Condensin complex subunit 1 (Ncapd2), Rattus norvegicus

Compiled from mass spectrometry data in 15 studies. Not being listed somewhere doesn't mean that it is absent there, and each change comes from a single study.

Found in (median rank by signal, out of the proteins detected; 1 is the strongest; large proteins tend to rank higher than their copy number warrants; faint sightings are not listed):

  RCS cells | rank 590 of 3400 (1 study)
  astrocytes | rank 710 of 3700 (1 study)
  heart primordium | rank 1000 of 7200 (1 study)
  R28 cells | rank 860 of 4200 (1 study)
  primitive heart tube | rank 1200 of 7100 (1 study)
  spermatocytes | rank 1200 of 4300 (1 study)
  thymus | rank 1200 of 3800 (1 study)
  INS-1 cells | rank 1600 of 5000 (1 study)
  spermatids | rank 1500 of 4200 (1 study)
  INS-1E cells | rank 2300 of 6300 (2 studies, 1700 to 2800)
  cardiac fibroblasts | rank 1700 of 2800 (1 study)
  cardiomyocytes | rank 2600 of 4200 (2 studies, 1700 to 3500)
  atrial cardiomyocytes | rank 2700 of 4400 (1 study)

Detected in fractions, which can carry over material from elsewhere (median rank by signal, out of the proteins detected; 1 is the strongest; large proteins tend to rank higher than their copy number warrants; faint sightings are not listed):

  L6 myoblasts, membranes | rank 970 of 6200 (1 study)
  INS-1E cells, cytoplasm | rank 1500 of 6800 (1 study)

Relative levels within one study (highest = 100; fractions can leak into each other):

  fractions of INS-1E cells: cytoplasm 100, whole 38, membranes 34, nucleus 14

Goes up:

  Tbx18 transduction vs GFP transduction, in neonatal rat ventricular myocytes in culture: 1.7x (n=5)

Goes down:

  1 day of differentiation vs undifferentiated myoblasts, in membrane-enriched fraction of rat L6 myoblast cell line differentiated into myotubes: 1.4x (n=3)
  3 days of differentiation vs undifferentiated myoblasts, in membrane-enriched fraction of rat L6 myoblast cell line differentiated into myotubes: 2x (n=3)
  7-day myotubes vs undifferentiated myoblasts, in membrane-enriched fraction of rat L6 myoblast cell line differentiated into myotubes: 2.1x (n=3)

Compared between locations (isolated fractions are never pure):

  defect callus with scaffold vs contralateral bone, diabetic rats, 21 days, in femoral bone tissue of rats: 2x lower (n=4)
  cytoplasm vs total lysate, in Rattus norvegicus INS-1E cells: 2x higher (n=3)
  nucleus vs total lysate, in Rattus norvegicus INS-1E cells: 2.8x lower (n=3)